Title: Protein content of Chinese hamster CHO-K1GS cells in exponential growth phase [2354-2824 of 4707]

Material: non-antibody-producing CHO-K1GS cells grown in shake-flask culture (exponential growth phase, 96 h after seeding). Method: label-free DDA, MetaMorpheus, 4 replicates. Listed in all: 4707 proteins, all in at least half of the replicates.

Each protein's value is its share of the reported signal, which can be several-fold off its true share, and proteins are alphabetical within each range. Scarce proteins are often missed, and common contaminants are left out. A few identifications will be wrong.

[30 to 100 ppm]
Gene name	Protein name
Acsf3	Acyl-CoA synthetase family member 3
Agpat3	1-acyl-sn-glycerol-3-phosphate acyltransferase gamma
Alg11	GDP-Man:Man(3)GlcNAc(2)-PP-Dol alpha-1,2-mannosyltransferase
Antxr2	Anthrax toxin receptor
Arl3	ADP-ribosylation factor-like protein 3
Armcx3	Armadillo repeat containing X-linked 3
Atf7ip	Activating transcription factor 7-interacting protein 1
Atp6v1f	V-type proton ATPase subunit F
Atpaf1	ATP synthase mitochondrial F1 complex assembly factor 1
B3galt6	Hexosyltransferase
Bcl2l13	Bcl-2-like protein 13
Bid	BH3-interacting domain death agonist
Brd3	Bromodomain containing 3
Bud31	Protein BUD31 homolog
C1H4orf3	RIKEN cDNA 1810037I17 gene
C1r	complement subcomponent C1r
Cbr4	3-ketoacyl-[acyl-carrier-protein] reductase beta subunit
Ccdc12	Coiled-coil domain containing 12
Ccdc124	Coiled-coil domain containing 124
Ccnt1	Cyclin-T1
Ccs	Superoxide dismutase copper chaperone
Cdk5	Cell division protein kinase 5
Cdk5rap1	CDK5 regulatory subunit-associated protein 1
Cdk9	Cell division protein kinase 9
Chd8	Chromodomain-helicase-DNA-binding protein 8
Chst14	Carbohydrate sulfotransferase
Clns1a	Methylosome subunit pICln
Cmtr1	Cap-specific mRNA (nucleoside-2'-O-)-methyltransferase 1
Commd2	COMM domain containing 2
Comtd1	Catechol O-methyltransferase domain-containing protein 1
Cops7a	COP9 signalosome complex subunit 7a
Cops8	COP9 signalosome complex subunit 8
COQ3	Ubiquinone biosynthesis O-methyltransferase, mitochondrial
Dcaf7	DDB1 and CUL4 associated factor 7
Dclk1	Doublecortin like kinase 1
Ddx28	RNA helicase
DHFR	Dihydrofolate reductase
Dhps	Deoxyhypusine synthase
Dnajb7	DnaJ heat shock protein family (Hsp40) member B7
Dnajc16	DnaJ homolog subfamily C member 16
Drg2	Developmentally-regulated GTP-binding protein 2
Eepd1	Endonuclease/exonuclease/phosphatase family domain-containing protein 1
Epm2aip1	EPM2A-interacting protein 1
Fahd1	Acylpyruvase FAHD1, mitochondrial
Fam32a	Protein FAM32A
Fitm2	Fat storage-inducing transmembrane protein 2
Gabarapl2	GABA type A receptor associated protein like 2
Gde1	Glycerophosphodiester phosphodiesterase 1
Glmp	Glycosylated lysosomal membrane protein
Gorab	RAB6-interacting golgin
Gpat3	Glycerol-3-phosphate acyltransferase 3
Grn	Granulins
Gtf2h1	General transcription factor IIH subunit 1
Gtf3c5	General transcription factor 3C polypeptide 5
H671_1g1904	Selenoprotein T
H671_1g2915	Guanine nucleotide-binding protein subunit beta-4
H671_1g3844	1-acyl-sn-glycerol-3-phosphate acyltransferase
H671_4g11745	DNA-directed RNA polymerases I and III subunit RPAC2
H671_xg20638	Constitutive coactivator of PPAR-gamma-like protein 2
Hexim1	HEXIM P-TEFb complex subunit 1
Hirip3	HIRA-interacting protein 3
Hpcal1	Hippocalcin-like protein 1
Hspb8	Heat shock protein beta-8
I79_000048	Sphingolipid delta(4)-desaturase DES1
I79_000114	Ras GTPase-activating protein-binding protein 1
I79_000135	cAMP-regulated phosphoprotein 19
I79_000152	Dynein axonemal assembly factor 4
I79_000281	Malonyl-CoA decarboxylase, mitochondrial
I79_000300	Plexin-A1
I79_000301	Plexin-A1
I79_000354	ATP-binding cassette sub-family F member 2
I79_000570	Tetraspanin
I79_000633	UBX domain-containing protein 7
I79_000646	Leishmanolysin-like peptidase
I79_000686	E2 ubiquitin-conjugating enzyme
I79_000762	Plastin-1
I79_000995	proline--tRNA ligase
I79_001035	Transmembrane protein 199
I79_001039	Sigma intracellular receptor 2
I79_001128	Structural maintenance of chromosomes protein 2
I79_001213	Sin3 histone deacetylase corepressor complex component SDS3
I79_001225	Ras-related protein Rab-35
I79_001266	Cytoplasmic dynein 1 intermediate chain 2
I79_001573	asparagine--tRNA ligase
I79_001612	Glycerol-3-phosphate dehydrogenase
I79_001700	Integrator complex subunit 1
I79_001722	Serine hydroxymethyltransferase
I79_001729	Aldehyde dehydrogenase
I79_001903	Origin recognition complex subunit 1
I79_001969	RalBP1-associated Eps domain-containing protein 1
I79_001970	Epithelial cell transforming sequence 2 oncogene-like
I79_002217	Negative elongation factor D
I79_002231	Ras-related protein Rab-22A
I79_002438	PKHD domain-containing transmembrane protein C17orf101-like
I79_002444	Forkhead box protein K2
I79_002580	General transcription factor 3C polypeptide 2
I79_002655	L-methionine (R)-S-oxide reductase
I79_002801	Profilin-1
I79_002935	Cytochrome b-c1 complex subunit 6, mitochondrial
I79_003092	Protein SCO1-like, mitochondrial
I79_003102	ribonuclease Z
I79_003249	Phosphoinositide 3-kinase regulatory subunit 4
I79_003338	ATPase family AAA domain-containing protein 2B
I79_003686	Integrator complex subunit 6
I79_003749	Eukaryotic translation initiation factor 3 subunit J
I79_003752	Protein GOLM2
I79_003942	Protein PRRC1
I79_003954	diacylglycerol kinase (ATP)
I79_004086	Transmembrane protein 131
I79_004160	Pumilio homolog 1
I79_004289	Anaphase-promoting complex subunit 5
I79_004311	Direct IAP-binding protein with low pI
I79_004318	DNA repair protein RAD50
I79_004434	Potassium voltage-gated channel subfamily H member 1
I79_004483	Interferon-inducible protein
I79_004495	Peroxisomal membrane protein 11B
I79_004567	threonine--tRNA ligase
I79_004625	Tubulin-specific chaperone A
I79_004696	Kinesin light chain
I79_004766	CDP-diacylglycerol--glycerol-3-phosphate 3-phosphatidyltransferase
I79_004775	Synaptogyrin-2
I79_004908	Protein-L-isoaspartate(D-aspartate) O-methyltransferase
I79_005143	tRNA modification GTPase GTPBP3, mitochondrial
I79_005187	non-specific serine/threonine protein kinase
I79_005220	Serine/threonine-protein kinase Nek10
I79_005311	Protein phosphatase 1 regulatory subunit 7
I79_005379	Tropomyosin alpha-1 chain
I79_005629	UDP-glucuronic acid decarboxylase 1
I79_005718	Cell division cycle 2-related protein kinase 7
I79_005750	Mitochondrial import inner membrane translocase subunit
I79_005807	Dynein light intermediate chain
I79_005862	Uncharacterized protein C19orf52-like
I79_005960	CCR4-NOT transcription complex subunit 11
I79_005967	Rho guanine nucleotide exchange factor 6
I79_005970	HIV Tat-specific factor 1-like
I79_005983	Centrosomal protein of 170 kDa
I79_006116	Monoacylglycerol lipase ABHD12
I79_006314	Solute carrier family 53 member 1
I79_006356	DNA ligase 1
I79_006358	Adenylosuccinate synthetase
I79_006398	Eukaryotic translation initiation factor 3 subunit A
I79_006680	Palmitoyltransferase
I79_006735	Zinc finger CCCH domain-containing protein 13
I79_006992	Lymphocyte-specific helicase
I79_007028	Alpha-catulin
I79_007125	SH3 and PX domain-containing protein 2B
I79_007244	18S rRNA (guanine-N(7))-methyltransferase
I79_007377	Pre-mRNA-splicing factor CWC22 homolog
I79_007487	Charged multivesicular body protein 4b
I79_007624	non-specific serine/threonine protein kinase
I79_007764	C-jun-amino-terminal kinase-interacting protein 4
I79_007837	NADH dehydrogenase [ubiquinone] 1 alpha subcomplex subunit 12
I79_007850	Aurora kinase
I79_008035	HCLS1-associated protein X-1
I79_008280	Protein kinase C alpha type
I79_008294	Nucleosome-remodeling factor subunit BPTF
I79_008577	Syndecan
I79_008629	Sperm-specific antigen 2-like
I79_008637	UTP--glucose-1-phosphate uridylyltransferase
I79_008724	60S ribosomal protein L4
I79_008970	Lysyl oxidase-like 1
I79_009027	Septin-5
I79_009100	Latent-transforming growth factor beta-binding protein 1
I79_009102	Tetratricopeptide repeat protein 27
I79_009103	Baculoviral IAP repeat-containing protein 6
I79_009149	Cell division cycle protein 23-like
I79_009173	RNA helicase
I79_009283	C2 domain-containing protein 2
I79_009307	Putative hydroxypyruvate isomerase
I79_009336	Solute carrier family 2, facilitated glucose transporter member 1
I79_009421	Translation initiation factor eIF2B subunit beta
I79_009465	Gem-associated protein 5
I79_009507	E2 ubiquitin-conjugating enzyme
I79_009546	Pre-mRNA-splicing factor SPF27
I79_009680	STE20-related kinase adapter protein alpha
I79_009779	RNA-binding protein 26
I79_009834	Disabled-like 2
I79_009996	Motile sperm domain-containing protein 2
I79_010001	40S ribosomal protein S24
I79_010042	RNA-binding protein 27
I79_010134	39S ribosomal protein L55, mitochondrial
I79_010149	COP9 signalosome complex subunit 3
I79_010179	Zinc finger CCCH domain-containing protein 15
I79_010301	Polyhomeotic-like protein 3
I79_010384	Protein transport protein Sec61 subunit alpha isoform 1
I79_010461	Guanine nucleotide-binding protein G(o) subunit alpha
I79_010465	Autocrine motility factor receptor
I79_010520	Alpha-methylacyl-CoA racemase
I79_010592	Cyclin-K
I79_010640	La-related protein 4
I79_010647	LIM and senescent cell antigen-like-containing domain protein
I79_010661	Calcium uniporter protein
I79_010810	Lumican
I79_010856	Pentatricopeptide repeat-containing protein 3, mitochondrial
I79_011051	Ribosomal protein S6 kinase alpha-2
I79_011145	Splicing factor, arginine/serine-rich 3
I79_011237	Serine incorporator 1
I79_011260	Protein SET
I79_011386	ESF1-like
I79_011389	ATP synthase subunit
I79_011397	MOB-like protein phocein
I79_011518	lactoylglutathione lyase
I79_011627	Williams-Beuren syndrome chromosomal region 16 protein-like
I79_011715	V-type proton ATPase subunit a
I79_011846	28S ribosomal protein S24, mitochondrial
I79_011872	Transcriptional activator protein Pur-beta
I79_011946	Semaphorin-3C
I79_011990	Peptidyl-prolyl cis-trans isomerase
I79_012003	Omega-amidase NIT2
I79_012160	Pre-mRNA-splicing regulator WTAP
I79_012168	Fragile X mental retardation 1 protein
I79_012242	Ubiquitin carboxyl-terminal hydrolase
I79_012249	Coiled-coil domain-containing protein 22
I79_012278	Putative RNA-binding protein 3
I79_012318	nucleoside diphosphate phosphatase
I79_012570	Sequestosome-1
I79_012588	Myomegalin
I79_012608	2,4-dienoyl-CoA reductase [(3E)-enoyl-CoA-producing]
I79_012803	RNA-binding protein 42
I79_012818	Glycine cleavage system H protein, mitochondrial
I79_013015	Zinc finger CCCH domain-containing protein 11A
I79_013134	5'-nucleotidase domain-containing protein 3
I79_013175	Estradiol 17-beta-dehydrogenase 8
I79_013176	Zinc transporter SLC39A7
I79_013208	Serine/threonine-protein kinase OSR1
I79_013332	Serine/threonine-protein phosphatase 2A 56 kDa regulatory subunit
I79_013360	Bleomycin hydrolase
I79_013479	RNA-binding motif, single-stranded-interacting protein 2
I79_013548	SECIS-binding protein 2-like
I79_013607	Peroxisomal carnitine O-octanoyltransferase
I79_013671	Pre-mRNA-splicing factor RBM22
I79_013713	Large ribosomal subunit protein mL42
I79_013785	39S ribosomal protein L32, mitochondrial
I79_013960	N-terminal amino-acid N(alpha)-acetyltransferase NatA
I79_013973	Sodium- and chloride-dependent creatine transporter 1
I79_013998	Atlastin-2
I79_014053	Abl interactor 1
I79_014126	Leucine-rich repeat flightless-interacting protein 2
I79_014165	Chromobox protein-like 8
I79_014356	Phosphoribosyl pyrophosphate synthetase-associated protein 1
I79_014360	Ubiquitin-conjugating enzyme E2 O
I79_014417	protein-tyrosine-phosphatase
I79_014530	A-kinase anchor protein 2
I79_014592	Pre-mRNA cleavage complex 2 protein Pcf11
I79_014788	Syntaxin-binding protein 1
I79_014904	Pre-rRNA-processing protein TSR1 homolog
I79_015147	Trinucleotide repeat-containing gene 6B protein
I79_015303	Ubiquitin carboxyl-terminal hydrolase 47
I79_015368	Glycosylphosphatidylinositol anchor attachment 1 protein
I79_015434	Protein SOLO
I79_015562	V-type proton ATPase subunit a
I79_015746	AP2-associated protein kinase 1
I79_015814	Inositol 1,4,5-trisphosphate receptor
I79_015848	Protein kinase C and casein kinase substrate in neurons protein 2
I79_015972	Adenylate kinase isoenzyme 4, mitochondrial
I79_016019	Transformation/transcription domain-associated protein
I79_016151	60S ribosomal protein L10
I79_016901	Bifunctional lysine-specific demethylase and histidyl-hydroxylase
I79_016905	Dihydrolipoyllysine-residue succinyltransferase component of 2-oxoglutarate dehydrogenase complex, mitochondrial
I79_016946	Myosin-VI
I79_017022	WD repeat-containing protein 26
I79_017075	RNA helicase
I79_017141	BMP-2-inducible protein kinase
I79_017328	Purine nucleoside phosphorylase
I79_017384	Eukaryotic initiation factor 4A-III
I79_017602	UPF0696 protein C11orf68-like
I79_017766	Cilia- and flagella-associated protein 20
I79_017861	Solute carrier family 12 member 2
I79_018045	V-type proton ATPase subunit C
I79_018057	Cytochrome c, somatic
I79_018112	Lysosomal-trafficking regulator
I79_018182	Lysine-specific demethylase 2A
I79_018233	Transcription initiation factor IIB
I79_018311	Ribonuclease T2
I79_018423	Craniofacial development protein 1
I79_018641	histidine--tRNA ligase
I79_018647	Exosome complex component RRP45
I79_018682	Remodeling and spacing factor 1
I79_018700	Protein canopy-like 4
I79_018757	YTH domain-containing family protein
I79_018768	Aldehyde dehydrogenase 1A1
I79_018796	Integrator complex subunit 7
I79_018799	Zinc transporter 1
I79_018828	ATP synthase subunit g, mitochondrial
I79_018853	AP complex subunit sigma
I79_018905	DnaJ-like subfamily C member 25
I79_018956	Putative ATP-dependent RNA helicase DDX52
I79_019097	ADP-ribosylation factor-like protein 2
I79_019266	Sulfhydryl oxidase
I79_019458	Transmembrane protein 201
I79_019534	Cutaneous T-cell lymphoma-associated antigen 5-like
I79_019604	Large ribosomal subunit protein mL53
I79_019612	Dynactin subunit 1
I79_019736	ubiquitinyl hydrolase 1
I79_020105	Vacuolar protein sorting-associated protein 11 homolog
I79_020150	cAMP-dependent protein kinase type II-beta regulatory subunit
I79_020385	Protein SET
I79_020391	mRNA export factor GLE1
I79_020488	Profilin
I79_020552	Gag polyprotein
I79_020638	Mortality factor 4-like protein 2
I79_020860	ubiquitinyl hydrolase 1
I79_021014	Golgin subfamily A member 2
I79_021035	Rab GDP dissociation inhibitor
I79_021166	Syntaxin-7
I79_021198	Acetyl-CoA carboxylase 1
I79_021308	Rap1 GTPase-GDP dissociation stimulator 1
I79_021368	Reticulon
I79_021472	Cullin-3
I79_021722	Tripeptidyl-peptidase 1
I79_021725	Ribosomal RNA-processing protein 8
I79_021838	Tudor and KH domain-containing protein
I79_021852	Formin-like protein 2
I79_022096	Serine/threonine-protein kinase mTOR
I79_022164	Guided entry of tail-anchored proteins factor 1
I79_022261	Eukaryotic translation initiation factor 4E type 2
I79_022295	dynamin GTPase
I79_022532	Structural maintenance of chromosomes protein 5
I79_022973	Heat shock cognate 71 kDa protein
I79_023266	Fumarylacetoacetase
I79_023269	Isoamyl acetate-hydrolyzing esterase 1 homolog
I79_023385	Protein regulator of cytokinesis 1
I79_023508	PHD finger-like domain-containing protein 5A
I79_023548	Centrin-2
I79_023583	Secretory carrier-associated membrane protein
I79_023731	Replication factor C subunit 1
I79_023780	ADP-ribosylation factor-binding protein GGA2
I79_023811	Beta-arrestin-1
I79_023845	Large ribosomal subunit protein mL49
I79_024061	ubiquitinyl hydrolase 1
I79_024294	1-acylglycerol-3-phosphate O-acyltransferase
I79_024299	Frataxin, mitochondrial
I79_024414	Lipid scramblase CLPTM1L
I79_024430	Integrator complex subunit 12
I79_024458	Pyridoxal kinase
I79_024686	Carnosine N-methyltransferase
I79_024698	UPF0688 protein C1orf174-like
I79_024765	Actin-related protein 2
I79_025113	Sphingomyelin phosphodiesterase
I79_025116	NADH dehydrogenase [ubiquinone] 1 beta subcomplex subunit 9
I79_025277	Anoctamin
I79_025552	H-2 class I histocompatibility antigen, L-D alpha chain
I79_025707	U2-associated protein SR140
I79_025787	WD repeat-containing protein 3
I79_025790	Replication factor A protein 1
I79_025848	Hydroxyacyl-coenzyme A dehydrogenase, mitochondrial
I79_025852	Squalene monooxygenase
I79_025856	SWI/SNF-related matrix-associated actin-dependent regulator chromatin subfamily E member 1
I79_025923	Adenylate kinase 2, mitochondrial
I79_026139	SWI/SNF-related matrix-associated actin-dependent regulator chromatin subfamily E member 1
I79_026192	Vesicle-fusing ATPase
Ilvbl	2-hydroxyacyl-CoA lyase 2
IMPDH	Inosine-5'-monophosphate dehydrogenase
Ints14	Integrator complex subunit 14
Ints4	Integrator complex subunit 4
Ints5	Integrator complex subunit 5
Isg20l2	Interferon-stimulated 20 kDa exonuclease-like 2
Kin	DNA/RNA-binding protein KIN17
Kpna4	Importin subunit alpha
Lcor	Ligand-dependent corepressor isoform X3
Lgals3bp	Galectin-3-binding protein
Llph	Protein LLP homolog
LOC100750890	stearoyl-CoA 9-desaturase
LOC100757858	Glutathione S-transferase
LOC100759137	ribose-phosphate diphosphokinase
LOC100759281	Cytochrome c oxidase subunit 7A-related protein, mitochondrial
LOC100761903	Cytochrome c oxidase assembly factor 6
LOC100767953	RNA-binding protein Luc7-like
LOC100773890	Translational activator of cytochrome c oxidase 1
LOC100774945	60S ribosomal protein L29
LOC107978682	Small nuclear ribonucleoprotein G
LOC113832635	BET1 homolog
Lrrc8d	Leucine rich repeat containing 8 VRAC subunit D
LSM5	U6 snRNA-associated Sm-like protein LSm5
LSM8	U6 snRNA-associated Sm-like protein LSm8
Lxn	Latexin
Map1s	Microtubule-associated protein 1S
Mark2	non-specific serine/threonine protein kinase
Mblac2	Metallo-beta-lactamase domain containing 2
MED16	Mediator of RNA polymerase II transcription subunit 16
Mfsd10	Major facilitator superfamily domain containing 10
Mospd3	Motile sperm domain containing 3
Mpp1	55 kDa erythrocyte membrane protein
Mre11	Double-strand break repair protein
Mrfap1	MORF4 family-associated protein 1
Mrm3	Mitochondrial rRNA methyltransferase 3
Mrpl27	39S ribosomal protein L27, mitochondrial
Mrpl30	Large ribosomal subunit protein uL30m
Mrpl54	Large ribosomal subunit protein mL54
Mrps12	Small ribosomal subunit protein uS12m
Mtres1	Mitochondrial transcription rescue factor 1
NADH5	NADH-ubiquinone oxidoreductase chain 5
Naxd	ATP-dependent (S)-NAD(P)H-hydrate dehydratase
Nde1	Nuclear distribution protein nudE homolog 1 isoform X1
Ndufaf2	Mimitin, mitochondrial
Ndufaf3	NADH dehydrogenase [ubiquinone] 1 alpha subcomplex assembly factor 3
Ndufaf5	Arginine-hydroxylase NDUFAF5, mitochondrial
Nedd8	Ubiquitin-like protein NEDD8
Nelfb	Negative elongation factor B
Nif3l1	NIF3-like protein 1
Nme3	Nucleoside diphosphate kinase
Nqo1	NAD(P)H dehydrogenase [quinone] 1
Nrp1	Neuropilin
Ostf1	Osteoclast-stimulating factor 1
Pacc1	Proton-activated chloride channel
Pam	Peptidyl-glycine alpha-amidating monooxygenase B
Parp3	Poly [ADP-ribose] polymerase
Pbdc1	Polysaccharide biosynthesis domain containing 1
Pdss2	Decaprenyl-diphosphate synthase subunit 2
Pex16	Peroxisomal membrane protein PEX16
Phrf1	PHD and RING finger domain-containing protein 1
Pinx1	PIN2 (TERF1) interacting telomerase inhibitor 1
Pisd	Phosphatidylserine decarboxylase proenzyme, mitochondrial
Plgrkt	Plasminogen receptor (KT)
Plp2	Proteolipid protein 2
Pltp	Phospholipid transfer protein
Pnkp	Bifunctional polynucleotide phosphatase/kinase
Ppfia1	Liprin-alpha-1
Ppp1r11	E3 ubiquitin-protein ligase PPP1R11
Ppp4c	Serine/threonine-protein phosphatase
Ppp6r3	Protein phosphatase 6 regulatory subunit 3
Prkag1	5'-AMP-activated protein kinase subunit gamma-1
Pttg1ip	PTTG1 interacting protein
Ranbp10	Ran-binding protein 10
Rbms1	RNA-binding motif, single-stranded-interacting protein 1
Rbpj	Recombining binding protein suppressor of hairless
Recql	ATP-dependent DNA helicase
Reep4	Receptor expression-enhancing protein
Romo1	Reactive oxygen species modulator 1
Rp2	Protein XRP2
Rps6ka3	Ribosomal protein S6 kinase alpha-3
Rras	Ras-related protein R-Ras
Rsl24d1	Probable ribosome biogenesis protein RLP24
S100a6	Protein S100
Sar1b	GTP-binding protein SAR1b
Scyl1	N-terminal kinase-like protein
SDHAF2	Succinate dehydrogenase assembly factor 2, mitochondrial
Sfswap	Splicing factor SWAP
Sfxn3	Sidoreflexin
Sgta	Small glutamine rich tetratricopeptide repeat containing alpha
Slc25a17	Peroxisomal membrane protein PMP34
Slc4a2	Anion exchange protein
Smdt1	Essential MCU regulator, mitochondrial
Sp1	Transcription factor Sp1
Spin1	Spindlin-1
Spryd7	SPRY domain-containing protein 7
SRI	Sorcin
Stx16	Syntaxin-16
Swap70	Switch-associated protein 70
Thbs3	Thrombospondin-3
Thoc3	THO complex 3
Timm21	Mitochondrial import inner membrane translocase subunit Tim21
Timm22	Mitochondrial import inner membrane translocase subunit TIM22
Timmdc1	Complex I assembly factor TIMMDC1, mitochondrial
Tma16	Translation machinery-associated protein 16
Tmem129	E3 ubiquitin-protein ligase TM129 isoform X1
Tmem223	Transmembrane protein
Tmem30a	Cell cycle control protein
Tnpo2	Transportin-2
Tomm20	Mitochondrial import receptor subunit TOM20 homolog
Trappc3	Trafficking protein particle complex subunit
Trmt61a	tRNA (adenine(58)-N(1))-methyltransferase catalytic subunit TRMT61A
Twsg1	Twisted gastrulation BMP signaling modulator 1
Uap1	UDP-N-acetylglucosamine pyrophosphorylase 1
Vta1	Vacuolar protein sorting-associated protein VTA1 homolog isoform X1
Wars2	tryptophan--tRNA ligase
Wbp2	WW domain-binding protein 2
Wdr48	WD repeat-containing protein 48
Wdr76	WD repeat-containing protein 76
Zdhhc5	Palmitoyltransferase
Znf106	Zinc finger protein 106